Protein abundance in 2i/LIF-cultured mouse E14Tg2a embryonic stem cells (1 to 260 of 4175)

Mouse E14Tg2a embryonic stem cells were maintained in serum-free medium with LIF, the MEK inhibitor PD0325901 and the GSK3 inhibitor CHIR99021 (2i/LIF). This condition holds them in the naïve ground state of pluripotency. They served as the reference culture for experiments in which one of the two inhibitors was withdrawn.

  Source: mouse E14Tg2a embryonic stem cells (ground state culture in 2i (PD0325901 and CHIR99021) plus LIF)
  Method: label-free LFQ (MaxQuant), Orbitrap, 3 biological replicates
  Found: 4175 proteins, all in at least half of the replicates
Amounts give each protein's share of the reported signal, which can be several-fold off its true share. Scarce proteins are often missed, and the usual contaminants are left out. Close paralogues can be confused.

| rank | gene | name | share (ppm) |
| --- | --- | --- | --- |
| 1 | Eef1a1 | Elongation factor 1-alpha 1 | 18000 |
| 2 | Hsp90ab1 | Heat shock protein HSP 90-beta | 16000 |
| 3 | Actg1 | Actin, cytoplasmic 2 | 14000 |
| 4 | Hspa8 | Heat shock cognate 71 kDa protein | 13000 |
| 5 | Eef2 | Elongation factor 2 | 10000 |
| 6 | Hsp90aa1 | Heat shock protein HSP 90-alpha | 9900 |
| 7 | Tubb4b/Tubb4a | Tubulin beta-4B chain | 9800 |
| 8 | H4c1 | Histone H4 | 9200 |
| 9 | Tuba1c | Tubulin alpha-1C chain | 8500 |
| 10 | Gapdh | Glyceraldehyde-3-phosphate dehydrogenase | 8500 |
| 11 | Hist1h2bp/H2bc7/H2bc3/… | Histone H2B type 1-P | 8100 |
| 12 | Pkm | Pyruvate kinase PKM | 7900 |
| 13 | H3c2 | Histone H3.2 | 7400 |
| 14 | Npm1 | Nucleophosmin | 7000 |
| 15 | H2ac25/Hist1h2af/H2ac15/… | Histone H2A type 3 | 6700 |
| 16 | Ppia | Peptidyl-prolyl cis-trans isomerase A | 6100 |
| 17 | Hspd1 | 60 kDa heat shock protein, mitochondrial | 5800 |
| 18 | Ncl | Nucleolin | 5600 |
| 19 | Atp5f1b | ATP synthase F(1) complex catalytic subunit beta, mitochondrial | 5500 |
| 20 | Eif4a1 | Eukaryotic initiation factor 4A-I | 5400 |
| 21 | Fasn | Fatty acid synthase | 4900 |
| 22 | Eno1 | Alpha-enolase | 4800 |
| 23 | Ywhae | 14-3-3 protein epsilon | 4600 |
| 24 | Mybbp1a | Myb-binding protein 1A | 4300 |
| 25 | Cltc | Clathrin heavy chain 1 | 3900 |
| 26 | Hspa4 | Heat shock 70 kDa protein 4 | 3900 |
| 27 | Cse1l | Exportin-2 | 3800 |
| 28 | Rpl3 | Large ribosomal subunit protein uL3 | 3600 |
| 29 | Nme2 | Nucleoside diphosphate kinase B | 3500 |
| 30 | Aldoa | Fructose-bisphosphate aldolase | 3500 |
| 31 | Atp5f1a | ATP synthase F(1) complex subunit alpha, mitochondrial | 3500 |
| 32 | Prdx1 | Peroxiredoxin-1 | 3500 |
| 33 | Hnrnpa2b1 | Heterogeneous nuclear ribonucleoproteins A2/B1 | 3500 |
| 34 | Rack1 | Small ribosomal subunit protein RACK1 | 3400 |
| 35 | Kpnb1 | Importin subunit beta-1 | 3400 |
| 36 | Rps3 | Small ribosomal subunit protein uS3 | 3300 |
| 37 | Cfl1 | Cofilin-1 | 3300 |
| 38 | Rpl4 | Large ribosomal subunit protein uL4 | 3300 |
| 39 | Cct8 | T-complex protein 1 subunit theta | 3300 |
| 40 | Fkbp4 | Peptidyl-prolyl cis-trans isomerase FKBP4 | 3300 |
| 41 | Eef1g | Elongation factor 1-gamma | 3200 |
| 42 | Trim28 | Transcription intermediary factor 1-beta | 3100 |
| 43 | Vcp | Transitional endoplasmic reticulum ATPase | 3100 |
| 44 | Acly | ATP-citrate synthase | 3000 |
| 45 | Hnrnpk | Heterogeneous nuclear ribonucleoprotein K | 3000 |
| 46 | Serbp1 | SERPINE1 mRNA-binding protein 1 | 3000 |
| 47 | Cct2 | T-complex protein 1 subunit beta | 2900 |
| 48 | Rpl6 | Large ribosomal subunit protein eL6 | 2900 |
| 49 | Tkt | Transketolase | 2800 |
| 50 | Ckb | Creatine kinase B-type | 2800 |
| 51 | Hnrnpa1 | Heterogeneous nuclear ribonucleoprotein A1 | 2800 |
| 52 | H1-2 | Histone H1.2 | 2800 |
| 53 | Ahcy | Adenosylhomocysteinase | 2700 |
| 54 | Rpsa | Small ribosomal subunit protein uS2 | 2700 |
| 55 | Slc25a5 | ADP/ATP translocase 2 | 2700 |
| 56 | Ddx5 | Probable ATP-dependent RNA helicase DDX5 | 2700 |
| 57 | Cct3 | T-complex protein 1 subunit gamma | 2700 |
| 58 | Hnrnpu | Heterogeneous nuclear ribonucleoprotein U | 2700 |
| 59 | Rps4x | Small ribosomal subunit protein eS4 | 2700 |
| 60 | P4hb | Protein disulfide-isomerase | 2600 |
| 61 | Rpl7 | Large ribosomal subunit protein uL30 | 2600 |
| 62 | Upp1 | Uridine phosphorylase 1 | 2500 |
| 63 | Rps3a | Small ribosomal subunit protein eS1 | 2500 |
| 64 | Top2a | DNA topoisomerase 2-alpha | 2500 |
| 65 | Cct5 | T-complex protein 1 subunit epsilon | 2500 |
| 66 | Pfn1 | Profilin-1 | 2500 |
| 67 | Hspb1 | Heat shock protein beta-1 | 2400 |
| 68 | Hspa9 | Stress-70 protein, mitochondrial | 2400 |
| 69 | Nasp | Nuclear autoantigenic sperm protein | 2300 |
| 70 | Cct6a | T-complex protein 1 subunit zeta | 2300 |
| 71 | Ywhaz | 14-3-3 protein zeta/delta | 2300 |
| 72 | Ddx3x | ATP-dependent RNA helicase DDX3X | 2300 |
| 73 | Tcp1 | T-complex protein 1 subunit alpha | 2300 |
| 74 | Stip1 | Stress-induced-phosphoprotein 1 | 2200 |
| 75 | Set | Protein SET | 2200 |
| 76 | Pgam1 | Phosphoglycerate mutase 1 | 2200 |
| 77 | Hnrnpm | Heterogeneous nuclear ribonucleoprotein M | 2200 |
| 78 | Rps2 | Small ribosomal subunit protein uS5 | 2200 |
| 79 | Eif3a | Eukaryotic translation initiation factor 3 subunit A | 2200 |
| 80 | Rps5 | Small ribosomal subunit protein uS7 | 2100 |
| 81 | Rplp0 | Large ribosomal subunit protein uL10 | 2100 |
| 82 | Cct4 | T-complex protein 1 subunit delta | 2100 |
| 83 | Rps9 | Small ribosomal subunit protein uS4 | 2100 |
| 84 | Ran | GTP-binding nuclear protein Ran | 2100 |
| 85 | Rpl7a | Large ribosomal subunit protein eL8 | 2100 |
| 86 | Rps7 | Small ribosomal subunit protein eS7 | 2100 |
| 87 | Igf2bp1 | Insulin-like growth factor 2 mRNA-binding protein 1 | 2100 |
| 88 | Xpo1 | Exportin-1 | 2100 |
| 89 | Rps13 | Small ribosomal subunit protein uS15 | 2100 |
| 90 | Ptma | Prothymosin alpha | 2100 |
| 91 | Lmnb1 | Lamin-B1 | 2000 |
| 92 | Pabpc1 | Polyadenylate-binding protein 1 | 2000 |
| 93 | Pgk1 | Phosphoglycerate kinase 1 | 2000 |
| 94 | Dync1h1 | Cytoplasmic dynein 1 heavy chain 1 | 2000 |
| 95 | Hnrnpf | Heterogeneous nuclear ribonucleoprotein F | 2000 |
| 96 | Uba1 | Ubiquitin-like modifier-activating enzyme 1 | 2000 |
| 97 | Pa2g4 | Proliferation-associated protein 2G4 | 1900 |
| 98 | Ipo5 | Importin-5 | 1900 |
| 99 | Ywhaq | 14-3-3 protein theta | 1900 |
| 100 | Eif5a/Eif5a2 | Eukaryotic translation initiation factor 5A-1 | 1900 |
| 101 | Hnrnpa3 | Heterogeneous nuclear ribonucleoprotein A3 | 1900 |
| 102 | Aars1 | Alanine--tRNA ligase, cytoplasmic | 1900 |
| 103 | Mcm3 | DNA replication licensing factor MCM3 | 1900 |
| 104 | Dhx9 | ATP-dependent RNA helicase A | 1900 |
| 105 | Rpl8 | Large ribosomal subunit protein uL2 | 1900 |
| 106 | Pcbp1 | Poly(rC)-binding protein 1 | 1800 |
| 107 | Cct7 | T-complex protein 1 subunit eta | 1800 |
| 108 | Hsp90b1 | Endoplasmin | 1800 |
| 109 | Ptbp1 | Polypyrimidine tract-binding protein 1 | 1800 |
| 110 | Rpl13 | Large ribosomal subunit protein eL13 | 1800 |
| 111 | Calr | Calreticulin | 1800 |
| 112 | Tubb5 | Tubulin beta-5 chain | 1800 |
| 113 | Hspa5 | Endoplasmic reticulum chaperone BiP | 1800 |
| 114 | Rpl15 | Large ribosomal subunit protein eL15 | 1700 |
| 115 | Pdia3 | Protein disulfide-isomerase A3 | 1700 |
| 116 | G3bp1 | Ras GTPase-activating protein-binding protein 1 | 1700 |
| 117 | Sptan1 | Spectrin alpha chain, non-erythrocytic 1 | 1700 |
| 118 | Mdh2 | Malate dehydrogenase, mitochondrial | 1700 |
| 119 | Mcm6 | DNA replication licensing factor MCM6 | 1700 |
| 120 | Rps19 | Small ribosomal subunit protein eS19 | 1700 |
| 121 | Rpl10a | Large ribosomal subunit protein uL1 | 1700 |
| 122 | Ddx39b | Spliceosome RNA helicase Ddx39b | 1600 |
| 123 | Ldha | L-lactate dehydrogenase A chain | 1600 |
| 124 | Hmgb2 | High mobility group protein B2 | 1600 |
| 125 | Ldhb | L-lactate dehydrogenase B chain | 1600 |
| 126 | Rpl5 | Large ribosomal subunit protein uL18 | 1600 |
| 127 | Gart | Trifunctional purine biosynthetic protein adenosine-3 | 1600 |
| 128 | Rps8 | Small ribosomal subunit protein eS8 | 1600 |
| 129 | Rpl23a | Large ribosomal subunit protein uL23 | 1600 |
| 130 | Gdi2 | Rab GDP dissociation inhibitor beta | 1600 |
| 131 | Sfpq | Splicing factor, proline- and glutamine-rich | 1600 |
| 132 | Rps11 | Small ribosomal subunit protein uS17 | 1600 |
| 133 | Mif | Macrophage migration inhibitory factor | 1600 |
| 134 | Vim | Vimentin | 1600 |
| 135 | Hmgb1 | High mobility group protein B1 | 1600 |
| 136 | Prpf8 | Pre-mRNA-processing-splicing factor 8 | 1500 |
| 137 | Lap3 | Cytosol aminopeptidase | 1500 |
| 138 | Msh6 | DNA mismatch repair protein Msh6 | 1500 |
| 139 | Ywhag | 14-3-3 protein gamma | 1500 |
| 140 | Canx | Calnexin | 1500 |
| 141 | Rps16 | Small ribosomal subunit protein uS9 | 1500 |
| 142 | Rps10 | Small ribosomal subunit protein eS10 | 1500 |
| 143 | Rpl18 | Large ribosomal subunit protein eL18 | 1500 |
| 144 | Cad | Multifunctional protein CAD | 1500 |
| 145 | Vdac1 | Non-selective voltage-gated ion channel VDAC1 | 1500 |
| 146 | Fscn1 | Fascin | 1500 |
| 147 | Rps27a | Ubiquitin-ribosomal protein eS31 fusion protein | 1500 |
| 148 | Sptbn1 | Spectrin beta chain, non-erythrocytic 1 | 1500 |
| 149 | Actn4 | Alpha-actinin-4 | 1500 |
| 150 | Asns | Asparagine synthetase [glutamine-hydrolyzing] | 1500 |
| 151 | Hnrnpl | Heterogeneous nuclear ribonucleoprotein L | 1500 |
| 152 | Eif4g1 | Eukaryotic translation initiation factor 4, gamma 1 | 1500 |
| 153 | Parp1 | Poly [ADP-ribose] polymerase 1 | 1500 |
| 154 | Rps18 | Small ribosomal subunit protein uS13 | 1500 |
| 155 | Cand1 | Cullin-associated NEDD8-dissociated protein 1 | 1500 |
| 156 | Phb1 | Prohibitin 1 | 1500 |
| 157 | Mcm5 | DNA replication licensing factor MCM5 | 1500 |
| 158 | Gpi | Glucose-6-phosphate isomerase | 1400 |
| 159 | Rps12 | Small ribosomal subunit protein eS12 | 1400 |
| 160 | Ppp2r1a | Serine/threonine-protein phosphatase 2A 65 kDa regulatory subunit A alpha isoform | 1400 |
| 161 | Rpl10 | Large ribosomal subunit protein uL16 | 1400 |
| 162 | Rpl23 | Large ribosomal subunit protein uL14 | 1400 |
| 163 | Eef1d | Elongation factor 1-delta | 1400 |
| 164 | Ddx21 | Nucleolar RNA helicase 2 | 1300 |
| 165 | Tpi1 | Triosephosphate isomerase | 1300 |
| 166 | Snd1 | Staphylococcal nuclease domain-containing protein 1 | 1300 |
| 167 | H3-5/H3-3a | Histone H3.3C | 1300 |
| 168 | Mcm7 | DNA replication licensing factor MCM7 | 1300 |
| 169 | Prdx6 | Peroxiredoxin-6 | 1300 |
| 170 | Rpl28 | Large ribosomal subunit protein eL28 | 1300 |
| 171 | Tdh | L-threonine 3-dehydrogenase, mitochondrial | 1300 |
| 172 | Eprs1 | Bifunctional glutamate/proline--tRNA ligase | 1300 |
| 173 | Rpl18a | Large ribosomal subunit protein eL20 | 1300 |
| 174 | Eef1b | Elongation factor 1-beta | 1300 |
| 175 | Rps6 | Small ribosomal subunit protein eS6 | 1300 |
| 176 | Rpl30 | Large ribosomal subunit protein eL30 | 1200 |
| 177 | Rpl31 | Large ribosomal subunit protein eL31 | 1200 |
| 178 | Mcm2 | DNA replication licensing factor MCM2 | 1200 |
| 179 | Rpl27 | Large ribosomal subunit protein eL27 | 1200 |
| 180 | Hk2 | Hexokinase-2 | 1200 |
| 181 | Rps15 | Small ribosomal subunit protein uS19 | 1200 |
| 182 | Flna | Filamin-A | 1200 |
| 183 | Pcna | Proliferating cell nuclear antigen | 1200 |
| 184 | Kpna2 | Importin subunit alpha-1 | 1200 |
| 185 | Pdia4 | Protein disulfide-isomerase A4 | 1200 |
| 186 | Paics | Bifunctional phosphoribosylaminoimidazole carboxylase/phosphoribosylaminoimidazole succinocarboxamide synthetase | 1200 |
| 187 | Hnrnpc | Heterogeneous nuclear ribonucleoproteins C1/C2 | 1200 |
| 188 | H2az1/H2az2 | Histone H2A.Z | 1200 |
| 189 | Taldo1 | Transaldolase | 1200 |
| 190 | Psmd2 | 26S proteasome non-ATPase regulatory subunit 2 | 1200 |
| 191 | Rpl26 | Large ribosomal subunit protein uL24 | 1200 |
| 192 | Impdh2 | Inosine-5'-monophosphate dehydrogenase 2 | 1200 |
| 193 | Fdps | Farnesyl pyrophosphate synthase | 1200 |
| 194 | Akap12 | A-kinase anchor protein 12 | 1200 |
| 195 | Arhgdia | Rho GDP-dissociation inhibitor 1 | 1200 |
| 196 | Rpl12 | Large ribosomal subunit protein uL11 | 1200 |
| 197 | Rpl17 | Large ribosomal subunit protein uL22 | 1200 |
| 198 | Tpm3 | Tropomyosin alpha-3 chain | 1200 |
| 199 | Rps17 | Small ribosomal subunit protein eS17 | 1100 |
| 200 | Pgd | 6-phosphogluconate dehydrogenase, decarboxylating | 1100 |
| 201 | Phb2 | Prohibitin-2 | 1100 |
| 202 | Snrnp200 | U5 small nuclear ribonucleoprotein 200 kDa helicase | 1100 |
| 203 | H1-1 | Histone H1.1 | 1100 |
| 204 | Rpl9 | Large ribosomal subunit protein uL6 | 1100 |
| 205 | Ezr | Ezrin | 1100 |
| 206 | Rpl19 | Large ribosomal subunit protein eL19 | 1100 |
| 207 | Rcc2 | Protein RCC2 | 1100 |
| 208 | Lrrc59 | Leucine-rich repeat-containing protein 59 | 1100 |
| 209 | Rpl14 | Large ribosomal subunit protein eL14 | 1100 |
| 210 | Mthfd1 | C-1-tetrahydrofolate synthase, cytoplasmic | 1100 |
| 211 | H1-5 | Histone H1.5 | 1100 |
| 212 | Rpl34 | Large ribosomal subunit protein eL34 | 1100 |
| 213 | Hspe1 | 10 kDa heat shock protein, mitochondrial | 1100 |
| 214 | Ddb1 | DNA damage-binding protein 1 | 1100 |
| 215 | Rpl27a | Large ribosomal subunit protein uL15 | 1100 |
| 216 | Rpl11 | Large ribosomal subunit protein uL5 | 1100 |
| 217 | Mcm4 | DNA replication licensing factor MCM4 | 1100 |
| 218 | Iqgap1 | Ras GTPase-activating-like protein IQGAP1 | 1000 |
| 219 | Msh2 | DNA mismatch repair protein Msh2 | 1000 |
| 220 | Tfrc | Transferrin receptor protein 1 | 1000 |
| 221 | Rps25 | Small ribosomal subunit protein eS25 | 1000 |
| 222 | Rpn1 | Dolichyl-diphosphooligosaccharide--protein glycosyltransferase subunit 1 | 1000 |
| 223 | Atic | Bifunctional purine biosynthesis protein ATIC | 1000 |
| 224 | Eif3b | Eukaryotic translation initiation factor 3 subunit B | 1000 |
| 225 | Hnrnpab | Heterogeneous nuclear ribonucleoprotein A/B | 1000 |
| 226 | Flnb | Filamin-B | 1000 |
| 227 | Akr1b1 | Aldo-keto reductase family 1 member B1 | 1000 |
| 228 | Iars1 | Isoleucine--tRNA ligase, cytoplasmic | 1000 |
| 229 | Mat2a | S-adenosylmethionine synthase isoform type-2 | 990 |
| 230 | Idh1 | Isocitrate dehydrogenase [NADP] cytoplasmic | 990 |
| 231 | Ass1 | Argininosuccinate synthase | 990 |
| 232 | Sod1 | Superoxide dismutase [Cu-Zn] | 980 |
| 233 | Rpl13a | Large ribosomal subunit protein uL13 | 970 |
| 234 | Dars1 | Aspartate--tRNA ligase, cytoplasmic | 970 |
| 235 | Nudc | Nuclear migration protein nudC | 970 |
| 236 | Rbbp4 | Histone-binding protein RBBP4 | 970 |
| 237 | Fbl | rRNA 2'-O-methyltransferase fibrillarin | 960 |
| 238 | Nap1l1 | Nucleosome assembly protein 1-like 1 | 960 |
| 239 | Sf3b1 | Splicing factor 3B subunit 1 | 960 |
| 240 | Rps14 | Small ribosomal subunit protein uS11 | 960 |
| 241 | Hnrnpd | Heterogeneous nuclear ribonucleoprotein D0 | 960 |
| 242 | Prmt1 | Protein arginine N-methyltransferase 1 | 950 |
| 243 | Chd4 | Chromodomain-helicase-DNA-binding protein 4 | 930 |
| 244 | Gars1 | Glycine--tRNA ligase | 920 |
| 245 | Rps15a | Small ribosomal subunit protein uS8 | 910 |
| 246 | Ctnna1 | Catenin alpha-1 | 910 |
| 247 | Matr3 | Matrin-3 | 910 |
| 248 | Hnrnpa0 | Heterogeneous nuclear ribonucleoprotein A0 | 900 |
| 249 | Rpl32 | Large ribosomal subunit protein eL32 | 900 |
| 250 | Vars1 | Valine--tRNA ligase | 890 |
| 251 | Cacybp | Calcyclin-binding protein | 890 |
| 252 | Ssb | Lupus La protein homolog | 890 |
| 253 | Eftud2 | 116 kDa U5 small nuclear ribonucleoprotein component | 890 |
| 254 | Ppa1 | Inorganic pyrophosphatase | 880 |
| 255 | Nop56 | Nucleolar protein 56 | 880 |
| 256 | Got2 | Aspartate aminotransferase, mitochondrial | 870 |
| 257 | Tpr | Nucleoprotein TPR | 870 |
| 258 | Sae1 | SUMO-activating enzyme subunit 1 | 870 |
| 259 | Myh9 | Myosin-9 | 870 |
| 260 | Rpl24 | Large ribosomal subunit protein eL24 | 850 |

Translation elongation factors, HSP90 and HSC70 chaperones, cytoplasmic actin, tubulins and histones dominate the top of the list, as in most proliferating cell lines.